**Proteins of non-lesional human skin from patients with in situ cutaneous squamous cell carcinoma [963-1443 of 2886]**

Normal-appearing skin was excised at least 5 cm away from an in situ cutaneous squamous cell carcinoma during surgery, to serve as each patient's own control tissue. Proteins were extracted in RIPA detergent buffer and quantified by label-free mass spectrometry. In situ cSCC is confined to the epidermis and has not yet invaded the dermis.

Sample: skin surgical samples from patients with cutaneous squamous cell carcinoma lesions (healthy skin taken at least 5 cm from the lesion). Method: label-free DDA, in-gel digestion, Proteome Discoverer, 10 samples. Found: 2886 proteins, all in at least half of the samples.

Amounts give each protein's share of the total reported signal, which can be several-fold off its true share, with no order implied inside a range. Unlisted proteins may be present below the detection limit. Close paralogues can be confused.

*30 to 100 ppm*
• A0A0J9YY99 (Ig-like domain-containing protein)
• ABCD3
• ACAA1
• ACACA
• ACAD8
• ACADS
• ACAT1
• ACOT9
• ACP1
• ACTR1A
• ADD3
• ADK
• ADPRS
• ADSL
• AFG3L2
• AFM
• AGL
• AHCYL1
• AKR1C2
• ALAD
• ALDH4A1
• ANP32E
• AP1G1
• AP2A1
• AP2A2
• AP2B1
• APOA2
• APPL1
• ARF6
• ARL1
• ARPC5L
• ASAH1
• ASPN
• ASPRV1
• ATP2B4
• ATP6V0D1
• ATP6V1E1
• BANF1
• BCAT2
• BPI
• BRI3BP
• BSG
• BUB3
• C1S
• C4A
• C4B
• C7
• C8A
• CAD
• CALU
• CAPNS1
• CARS1
• CBR3
• CCDC6
• CCT6B
• CD14
• CD163
• CD207
• CD47
• CD81
• CILP
• CISD1
• CKAP5
• CLIC3
• CLIP1
• CNOT1
• CNP
• COL7A1
• COMT
• COPS4
• COPS6
• CORO1C
• COX5A
• CPNE1
• CPPED1
• CTSA
• CTSH
• CTSV
• CTSZ
• CYBA
• CYBRD1
• CYFIP1
• CYP51A1
• DAD1
• DBNL
• DCD
• DDAH1
• DDX19B
• DDX21
• DDX6
• DEFA1
• DEK
• DIABLO
• DIAPH1
• DMKN
• DNAJB1
• DNM1L
• DNM2
• DNPEP
• DPP4
• DPT
• DUT
• DYNC1I2
• EBP
• ECHDC1
• ECM1
• EFTUD2
• EGFR
• EIF2S2
• EIF3D
• EIF3M
• ENO2
• EPB41L2
• ERH
• ERLIN2
• ERMP1
• ERO1A
• ETFDH
• FAM162A
• FAM83H
• FAR2
• FBP1
• FERMT2
• FERMT3
• FKBP4
• FLII
• FLOT2
• FUBP1
• FUS
• GALK1
• GART
• GBE1
• GBP1
• GET3
• GGH
• GJA1
• GLG1
• GLTP
• GMPS
• GNA11
• GNAI3
• GNPDA1
• GPD2
• GSR
• H2AC21
• H2AC25
• H6PD
• HAL
• HDAC1
• HEXA
• HIBADH
• HINT1
• HINT2
• HLA-DRA
• HM13
• HMGCL
• HNMT
• HNRNPDL
• HNRNPH1
• HNRNPH3
• HPRT1
• HSPE1
• HTRA1
• IARS2
• IDH3A
• IFI16
• IGHG4
• IGHV1-18
• IGHV3-43D
• IGHV3OR16-12
• IGHV4-34
• IGKV2D-24
• IGKV4-1
• IGLV1-51
• IGLV3-21
• IL37
• IMPA1
• IMPA2
• IPO5
• ISOC1
• ITGA6
• ITGAV
• JCHAIN
• KHDRBS1
• KRT78
• LAMA4
• LAMB1
• LANCL1
• LASP1
• LCN2
• LETM1
• LMOD1
• LONP1
• LPCAT3
• LRG1
• LRRC59
• LYPLA1
• MAGT1
• MAOB
• MAP2K1
• MAPK3
• MAPRE1
• MARS1
• MAT2A
• MCCC1
• MCM6
• MFGE8
• MGST3
• MLEC
• MOGS
• MPDU1
• MRC1
• MTAP
• MTCH2
• MTPN
• MVD
• MYO18A
• MYO1B
• NAE1
• NANS
• NAP1L1
• NCCRP1
• NDUFA13
• NHERF1
• NIBAN1
• NID1
• NIPSNAP3A
• NIT2
• NME1
• NOP58
• NUCB1
• NUDC
• NUDT5
• NUP93
• OAT
• OCIAD1
• OLA1
• OLFML3
• OPA1
• OXSR1
• PACSIN2
• PAFAH1B1
• PAFAH1B2
• PAFAH1B3
• PAK2
• PARVA
• PC
• PCK2
• PCMT1
• PDLIM5
• PDXK
• PEA15
• PECR
• PEX3
• PFKM
• PFKP
• PICALM
• PIP
• PITHD1
• PLD3
• PLIN2
• PLP2
• PM20D1
• PMM2
• POR
• PPIF
• PPP1R7
• PPP2R2A
• PRKAR1A
• PRMT5
• PRPF19
• PSMA2
• PSMB3
• PSMB7
• PSMB8
• PSMB9
• PSMD14
• PSMD4
• PSMD7
• PSMD8
• PSPC1
• PTPRC
• PUF60
• RAB18
• RAB1A
• RAB1B
• RAB5C
• RAB6A
• RALA
• RANBP1
• RANGAP1
• RAP1B
• RBP4
• RCC2
• RDX
• RECQL
• REEP5
• RELA
• RHOT2
• RNASE4
• RNF213
• RPL19
• RPL21
• RPL35
• RPL36
• RPRD1B
• RPS21
• RPS26
• RPS6KA3
• RRAS
• RTCB
• RTN3
• RTRAF
• S100A2
• SBDS
• SCFD1
• SCRN2
• SDHB
• SEC11A
• SEC13
• SEC23A
• SEC24C
• SEPHS1
• SERPINB4
• SERPINB8
• SERPINB9
• SF3A1
• SF3B2
• SH3BGRL3
• SKP1
• SLC25A12
• SLC25A24
• SLC2A1
• SLC3A2
• SMC3
• SNRPA
• SNX1
• SNX2
• SNX3
• SNX6
• SORBS2
• SPCS3
• SRM
• SRPRB
• SRRT
• SRSF2
• SRSF3
• SRSF7
• SSR1
• SSR4
• SSRP1
• STOML2
• STRAP
• STT3B
• SUN2
• SUPT16H
• SYNE2
• SYPL1
• TAPBP
• TARS1
• TAX1BP3
• TBCA
• TFRC
• TIMP3
• TKFC
• TKTL1
• TMEM109
• TMEM205
• TMPO
• TMX1
• TNKS1BP1
• TNPO1
• TNS1
• TOM1
• TOMM22
• TOMM70
• TPD52L2
• TPP2
• TRAPPC1
• TRIM25
• TST
• TTC39B
• TUBA1A
• TUBB3
• TWF1
• TWF2
• U2AF2
• UBE2I
• UBE2L3
• UCHL5
• UFL1
• UNC45A
• UPF1
• UQCRB
• USP9X
• UTRN
• VAPA
• VCAN
• VPS4B
• VWA5A
• WASF2
• ZYX

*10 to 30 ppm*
• ACSBG1
• ADRM1
• AIMP1
• AKR1B10
• ALDH16A1
• ALDH1L1
• ANKFY1
• AP2S1
• AQP1
• ATP5ME
• ATP6V1H
• C1QB
• C1R
• CAB39
• CD74
• CHCHD3
• CPB2
• CPOX
• CPT2
• CTTN
• CUL3
• DBT
• DCPS
• DCTN3
• DDX39B
• DIS3
• EIF3F
• EIF3G
• EIF3H
• EIF4A2
• EIF4H
• ENO3
• F8W031 (DUF3456 domain-containing protein)
• FDXR
• FNTA
• GBP2
• GLRX
• GRB2
• HSPA4L
• IDH3B
• IGHV3-74
• IGLV1-47
• KLKB1
• KPNA3
• LBP
• LSS
• MAL2
• MAP1B
• MAT2B
• MOB1B
• NAXE
• NCSTN
• NDUFB4
• NQO2
• NRBP1
• NT5E
• PDCD10
• PFDN1
• PMVK
• PPP3CA
• PREP
• QKI
• RAP1GDS1
• RHOG
• RNASE7
• RPL24
• RPL28
• RSL1D1
• SACM1L
• SHMT1
• SNU13
• SUGT1
• SURF4
• TGM1
• TOR1AIP1
• TXNDC17
• UBR4
• UCHL3
• YBX1